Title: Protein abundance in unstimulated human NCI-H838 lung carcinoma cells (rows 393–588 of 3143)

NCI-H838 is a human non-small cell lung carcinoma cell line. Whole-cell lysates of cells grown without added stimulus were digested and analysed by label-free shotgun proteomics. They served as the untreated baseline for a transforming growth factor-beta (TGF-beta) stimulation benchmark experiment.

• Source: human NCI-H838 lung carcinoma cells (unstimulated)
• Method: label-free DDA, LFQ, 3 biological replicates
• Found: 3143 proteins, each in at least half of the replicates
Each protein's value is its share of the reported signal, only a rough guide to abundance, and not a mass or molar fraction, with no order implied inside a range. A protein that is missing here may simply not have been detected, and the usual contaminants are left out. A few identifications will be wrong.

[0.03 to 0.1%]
{"symbol": "AARS1", "protein_name": "Alanine--tRNA ligase, cytoplasmic"}
{"symbol": "ACAT1", "protein_name": "Acetyl-CoA acetyltransferase, mitochondrial"}
{"symbol": "ACAT2", "protein_name": "Acetyl-CoA acetyltransferase, cytosolic"}
{"symbol": "ACO2", "protein_name": "Aconitate hydratase, mitochondrial"}
{"symbol": "ADH5", "protein_name": "Alcohol dehydrogenase class-3"}
{"symbol": "ADSL", "protein_name": "Adenylosuccinate lyase"}
{"symbol": "AGL", "protein_name": "Glycogen debranching enzyme"}
{"symbol": "ALDH18A1", "protein_name": "Delta-1-pyrroline-5-carboxylate synthase"}
{"symbol": "ALDH2", "protein_name": "Aldehyde dehydrogenase, mitochondrial"}
{"symbol": "ALDH9A1", "protein_name": "4-trimethylaminobutyraldehyde dehydrogenase"}
{"symbol": "ANXA3", "protein_name": "Annexin A3"}
{"symbol": "APEX1", "protein_name": "DNA repair nuclease/redox regulator APEX1"}
{"symbol": "ARHGDIA", "protein_name": "Rho GDP-dissociation inhibitor 1"}
{"symbol": "ATP2B1", "protein_name": "Plasma membrane calcium-transporting ATPase 1"}
{"symbol": "ATP5F1C", "protein_name": "ATP synthase F(1) complex subunit gamma, mitochondrial"}
{"symbol": "BLMH", "protein_name": "Bleomycin hydrolase"}
{"symbol": "C1QBP", "protein_name": "Complement component 1 Q subcomponent-binding protein, mitochondrial"}
{"symbol": "CAPG", "protein_name": "Macrophage-capping protein"}
{"symbol": "CAVIN1", "protein_name": "Caveolae-associated protein 1"}
{"symbol": "CCAR2", "protein_name": "Cell cycle and apoptosis regulator protein 2"}
{"symbol": "CD44", "protein_name": "CD44 antigen"}
{"symbol": "CDC42", "protein_name": "Cell division control protein 42 homolog"}
{"symbol": "CLIC4", "protein_name": "Chloride intracellular channel protein 4"}
{"symbol": "CORO1C", "protein_name": "Coronin-1C"}
{"symbol": "CSDE1", "protein_name": "Cold shock domain-containing protein E1"}
{"symbol": "CTSD", "protein_name": "Cathepsin D"}
{"symbol": "CYB5R3", "protein_name": "NADH-cytochrome b5 reductase 3"}
{"symbol": "CYP1B1", "protein_name": "Cytochrome P450 1B1"}
{"symbol": "DDB1", "protein_name": "DNA damage-binding protein 1"}
{"symbol": "DDX1", "protein_name": "ATP-dependent RNA helicase DDX1"}
{"symbol": "DDX21", "protein_name": "Nucleolar RNA helicase 2"}
{"symbol": "DLD", "protein_name": "Dihydrolipoyl dehydrogenase, mitochondrial"}
{"symbol": "DNM2", "protein_name": "Dynamin-2"}
{"symbol": "DSP", "protein_name": "Desmoplakin"}
{"symbol": "DYNC1I2", "protein_name": "Cytoplasmic dynein 1 intermediate chain 2"}
{"symbol": "EDC4", "protein_name": "Enhancer of mRNA-decapping protein 4"}
{"symbol": "EEA1", "protein_name": "Early endosome antigen 1"}
{"symbol": "EEF1B2", "protein_name": "Elongation factor 1-beta"}
{"symbol": "EFTUD2", "protein_name": "116 kDa U5 small nuclear ribonucleoprotein component"}
{"symbol": "EHD1", "protein_name": "EH domain-containing protein 1"}
{"symbol": "EIF2A", "protein_name": "Eukaryotic translation initiation factor 2A"}
{"symbol": "EIF3D", "protein_name": "Eukaryotic translation initiation factor 3 subunit D"}
{"symbol": "EIF3I", "protein_name": "Eukaryotic translation initiation factor 3 subunit I"}
{"symbol": "EIF3L", "protein_name": "Eukaryotic translation initiation factor 3 subunit L"}
{"symbol": "EIF4A3", "protein_name": "Eukaryotic initiation factor 4A-III"}
{"symbol": "EIF4B", "protein_name": "Eukaryotic translation initiation factor 4B"}
{"symbol": "EIF5B", "protein_name": "Eukaryotic translation initiation factor 5B"}
{"symbol": "ESYT1", "protein_name": "Extended synaptotagmin-1"}
{"symbol": "ETFA", "protein_name": "Electron transfer flavoprotein subunit alpha, mitochondrial"}
{"symbol": "FBL", "protein_name": "rRNA 2'-O-methyltransferase fibrillarin"}
{"symbol": "FERMT2", "protein_name": "Fermitin family homolog 2"}
{"symbol": "FH", "protein_name": "Fumarate hydratase, mitochondrial"}
{"symbol": "FUBP1", "protein_name": "Far upstream element-binding protein 1"}
{"symbol": "FXR1", "protein_name": "RNA-binding protein FXR1"}
{"symbol": "GBE1", "protein_name": "1,4-alpha-glucan-branching enzyme"}
{"symbol": "GLUD1/GLUD2", "protein_name": "Glutamate dehydrogenase 1, mitochondrial"}
{"symbol": "GSPT1", "protein_name": "Eukaryotic peptide chain release factor GTP-binding subunit ERF3A"}
{"symbol": "GSTO1", "protein_name": "Glutathione S-transferase omega-1"}
{"symbol": "HNRNPH3", "protein_name": "Heterogeneous nuclear ribonucleoprotein H3"}
{"symbol": "HNRNPR", "protein_name": "Heterogeneous nuclear ribonucleoprotein R"}
{"symbol": "HSD17B10", "protein_name": "3-hydroxyacyl-CoA dehydrogenase type-2"}
{"symbol": "HUWE1", "protein_name": "E3 ubiquitin-protein ligase HUWE1"}
{"symbol": "IGF2BP1", "protein_name": "Insulin-like growth factor 2 mRNA-binding protein 1"}
{"symbol": "IGF2BP3", "protein_name": "Insulin-like growth factor 2 mRNA-binding protein 3"}
{"symbol": "IPO7", "protein_name": "Importin-7"}
{"symbol": "ITPR2", "protein_name": "Inositol 1,4,5-trisphosphate-gated calcium channel ITPR2"}
{"symbol": "KHDRBS1", "protein_name": "KH domain-containing, RNA-binding, signal transduction-associated protein 1"}
{"symbol": "LIMA1", "protein_name": "LIM domain and actin-binding protein 1"}
{"symbol": "LRRC59", "protein_name": "Leucine-rich repeat-containing protein 59"}
{"symbol": "MAPRE1", "protein_name": "Microtubule-associated protein RP/EB family member 1"}
{"symbol": "MARS1", "protein_name": "Methionine--tRNA ligase, cytoplasmic"}
{"symbol": "MCM2", "protein_name": "DNA replication licensing factor MCM2"}
{"symbol": "MCM4", "protein_name": "DNA replication licensing factor MCM4"}
{"symbol": "MCM5", "protein_name": "DNA replication licensing factor MCM5"}
{"symbol": "MCM6", "protein_name": "DNA replication licensing factor MCM6"}
{"symbol": "ME1", "protein_name": "NADP-dependent malic enzyme"}
{"symbol": "MIF", "protein_name": "Macrophage migration inhibitory factor"}
{"symbol": "NACA", "protein_name": "Nascent polypeptide-associated complex subunit alpha"}
{"symbol": "NARS1", "protein_name": "Asparagine--tRNA ligase, cytoplasmic"}
{"symbol": "NDRG1", "protein_name": "Protein NDRG1"}
{"symbol": "NME1", "protein_name": "Nucleoside diphosphate kinase A"}
{"symbol": "NUTF2", "protein_name": "Nuclear transport factor 2"}
{"symbol": "OAT", "protein_name": "Ornithine aminotransferase, mitochondrial"}
{"symbol": "OTUB1", "protein_name": "Ubiquitin thioesterase OTUB1"}
{"symbol": "PAK2", "protein_name": "Serine/threonine-protein kinase PAK 2"}
{"symbol": "PAPSS2", "protein_name": "Bifunctional 3'-phosphoadenosine 5'-phosphosulfate synthase 2"}
{"symbol": "PCNA", "protein_name": "Proliferating cell nuclear antigen"}
{"symbol": "PDCD4", "protein_name": "Programmed cell death protein 4"}
{"symbol": "PDLIM1", "protein_name": "PDZ and LIM domain protein 1"}
{"symbol": "PEBP1", "protein_name": "Phosphatidylethanolamine-binding protein 1"}
{"symbol": "PLOD2", "protein_name": "Procollagen-lysine,2-oxoglutarate 5-dioxygenase 2"}
{"symbol": "PPA1", "protein_name": "Inorganic pyrophosphatase"}
{"symbol": "PRDX3", "protein_name": "Thioredoxin-dependent peroxide reductase, mitochondrial"}
{"symbol": "PRMT1", "protein_name": "Protein arginine N-methyltransferase 1"}
{"symbol": "PRPF19", "protein_name": "Pre-mRNA-processing factor 19"}
{"symbol": "PSMA2", "protein_name": "Proteasome subunit alpha type-2"}
{"symbol": "PSMA3", "protein_name": "Proteasome subunit alpha type-3"}
{"symbol": "PSMB4", "protein_name": "Proteasome subunit beta type-4"}
{"symbol": "PSMB6", "protein_name": "Proteasome subunit beta type-6"}
{"symbol": "PTMA", "protein_name": "Prothymosin alpha"}
{"symbol": "RAB5C", "protein_name": "Ras-related protein Rab-5C"}
{"symbol": "RAB6A", "protein_name": "Ras-related protein Rab-6A"}
{"symbol": "RALY", "protein_name": "RNA-binding protein Raly"}
{"symbol": "RANBP2", "protein_name": "E3 SUMO-protein ligase RanBP2"}
{"symbol": "RBBP7", "protein_name": "Histone-binding protein RBBP7"}
{"symbol": "RCN1", "protein_name": "Reticulocalbin-1"}
{"symbol": "RDX", "protein_name": "Radixin"}
{"symbol": "RNPEP", "protein_name": "Aminopeptidase B"}
{"symbol": "RPL13A", "protein_name": "Large ribosomal subunit protein uL13"}
{"symbol": "RPL14", "protein_name": "Large ribosomal subunit protein eL14"}
{"symbol": "RPL19", "protein_name": "Large ribosomal subunit protein eL19"}
{"symbol": "RPL23", "protein_name": "Large ribosomal subunit protein uL14"}
{"symbol": "RPL24", "protein_name": "Large ribosomal subunit protein eL24"}
{"symbol": "RPL26", "protein_name": "Large ribosomal subunit protein uL24"}
{"symbol": "RPL27A", "protein_name": "Large ribosomal subunit protein uL15"}
{"symbol": "RPL31", "protein_name": "Large ribosomal subunit protein eL31"}
{"symbol": "RPL32", "protein_name": "Large ribosomal subunit protein eL32"}
{"symbol": "RPS17", "protein_name": "Small ribosomal subunit protein eS17"}
{"symbol": "RPS24", "protein_name": "Small ribosomal subunit protein eS24"}
{"symbol": "RPS26/RPS26P11", "protein_name": "Small ribosomal subunit protein eS26"}
{"symbol": "RTCB", "protein_name": "RNA-splicing ligase RtcB homolog"}
{"symbol": "SEC22B", "protein_name": "Vesicle-trafficking protein SEC22b"}
{"symbol": "SEC23A", "protein_name": "Protein transport protein Sec23A"}
{"symbol": "SEC31A", "protein_name": "Protein transport protein Sec31A"}
{"symbol": "SEPTIN2", "protein_name": "Septin-2"}
{"symbol": "SERPINB6", "protein_name": "Serpin B6"}
{"symbol": "SET", "protein_name": "Protein SET"}
{"symbol": "SHMT2", "protein_name": "Serine hydroxymethyltransferase, mitochondrial"}
{"symbol": "SLC25A13", "protein_name": "Electrogenic aspartate/glutamate antiporter SLC25A13, mitochondrial"}
{"symbol": "SLC25A5", "protein_name": "ADP/ATP translocase 2"}
{"symbol": "SNRNP70", "protein_name": "U1 small nuclear ribonucleoprotein 70 kDa"}
{"symbol": "SOD1", "protein_name": "Superoxide dismutase [Cu-Zn]"}
{"symbol": "SOD2", "protein_name": "Superoxide dismutase [Mn], mitochondrial"}
{"symbol": "SRRM2", "protein_name": "Serine/arginine repetitive matrix protein 2"}
{"symbol": "SRSF1", "protein_name": "Serine/arginine-rich splicing factor 1"}
{"symbol": "SRSF2", "protein_name": "Serine/arginine-rich splicing factor 2"}
{"symbol": "SRSF3", "protein_name": "Serine/arginine-rich splicing factor 3"}
{"symbol": "SRSF7", "protein_name": "Serine/arginine-rich splicing factor 7"}
{"symbol": "ST13/ST13P5/ST13P4", "protein_name": "Hsc70-interacting protein"}
{"symbol": "STRAP", "protein_name": "Serine-threonine kinase receptor-associated protein"}
{"symbol": "SUB1", "protein_name": "Activated RNA polymerase II transcriptional coactivator p15"}
{"symbol": "TMED10", "protein_name": "Transmembrane emp24 domain-containing protein 10"}
{"symbol": "TNC", "protein_name": "Tenascin"}
{"symbol": "TPR", "protein_name": "Nucleoprotein TPR"}
{"symbol": "TRAP1", "protein_name": "Heat shock protein 75 kDa, mitochondrial"}
{"symbol": "TRMT112", "protein_name": "Multifunctional methyltransferase subunit TRM112-like protein"}
{"symbol": "TUBA4A", "protein_name": "Tubulin alpha-4A chain"}
{"symbol": "TXNDC5", "protein_name": "Thioredoxin domain-containing protein 5"}
{"symbol": "UBA2", "protein_name": "SUMO-activating enzyme subunit 2"}
{"symbol": "UBAP2L", "protein_name": "Ubiquitin-associated protein 2-like"}
{"symbol": "UBE2N/UBE2NL", "protein_name": "Ubiquitin-conjugating enzyme E2 N"}
{"symbol": "UBR4", "protein_name": "E3 ubiquitin-protein ligase UBR4"}
{"symbol": "UGDH", "protein_name": "UDP-glucose 6-dehydrogenase"}
{"symbol": "UQCRC1", "protein_name": "Cytochrome b-c1 complex subunit 1, mitochondrial"}
{"symbol": "USO1", "protein_name": "General vesicular transport factor p115"}
{"symbol": "USP14", "protein_name": "Ubiquitin carboxyl-terminal hydrolase 14"}
{"symbol": "UTRN", "protein_name": "Utrophin"}
{"symbol": "VAT1", "protein_name": "Synaptic vesicle membrane protein VAT-1 homolog"}
{"symbol": "XPO1", "protein_name": "Exportin-1"}
{"symbol": "YARS1", "protein_name": "Tyrosine--tRNA ligase, cytoplasmic"}
{"symbol": "YARS2", "protein_name": "Tyrosine--tRNA ligase, mitochondrial"}

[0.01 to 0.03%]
{"symbol": "AGPS", "description": "Alkyldihydroxyacetonephosphate synthase, peroxisomal"}
{"symbol": "AIFM1", "description": "Apoptosis-inducing factor 1, mitochondrial"}
{"symbol": "ARPC1B", "description": "Actin-related protein 2/3 complex subunit 1B"}
{"symbol": "BLVRB", "description": "Flavin reductase (NADPH)"}
{"symbol": "CAPNS1", "description": "Calpain small subunit 1"}
{"symbol": "CHD4", "description": "Chromodomain-helicase-DNA-binding protein 4"}
{"symbol": "CMAS", "description": "N-acylneuraminate cytidylyltransferase"}
{"symbol": "CSRP1", "description": "Cysteine and glycine-rich protein 1"}
{"symbol": "CTSB", "description": "Cathepsin B"}
{"symbol": "DHX30", "description": "ATP-dependent RNA helicase DHX30"}
{"symbol": "ERP29", "description": "Endoplasmic reticulum resident protein 29"}
{"symbol": "FKBP10", "description": "Peptidyl-prolyl cis-trans isomerase FKBP10"}
{"symbol": "FKBP1A", "description": "Peptidyl-prolyl cis-trans isomerase FKBP1A"}
{"symbol": "GCLM", "description": "Glutamate--cysteine ligase regulatory subunit"}
{"symbol": "HNRNPUL1", "description": "Heterogeneous nuclear ribonucleoprotein U-like protein 1"}
{"symbol": "HP1BP3", "description": "Heterochromatin protein 1-binding protein 3"}
{"symbol": "LGALS3", "description": "Galectin-3"}
{"symbol": "MAP2K2", "description": "Dual specificity mitogen-activated protein kinase kinase 2"}
{"symbol": "MCM3", "description": "DNA replication licensing factor MCM3"}
{"symbol": "MOV10", "description": "Helicase MOV-10"}
{"symbol": "PAFAH1B1", "description": "Platelet-activating factor acetylhydrolase IB subunit beta"}
{"symbol": "PSAT1", "description": "Phosphoserine aminotransferase"}
{"symbol": "PSMD6", "description": "26S proteasome non-ATPase regulatory subunit 6"}
{"symbol": "RAP1B/RAP1BL", "description": "Ras-related protein Rap-1b"}
{"symbol": "RPS27", "description": "Small ribosomal subunit protein eS27"}
{"symbol": "SDHA", "description": "Succinate dehydrogenase [ubiquinone] flavoprotein subunit, mitochondrial"}
{"symbol": "SEPTIN9", "description": "Septin-9"}
{"symbol": "SRRT", "description": "Serrate RNA effector molecule homolog"}
{"symbol": "SRSF6", "description": "Serine/arginine-rich splicing factor 6"}
{"symbol": "SUPT16H", "description": "FACT complex subunit SPT16"}
{"symbol": "TES", "description": "Testin"}
{"symbol": "TFG", "description": "Protein TFG"}
{"symbol": "TNPO1", "description": "Transportin-1"}
{"symbol": "TP53BP1", "description": "TP53-binding protein 1"}
{"symbol": "UBE2V1", "description": "Ubiquitin-conjugating enzyme E2 variant 1"}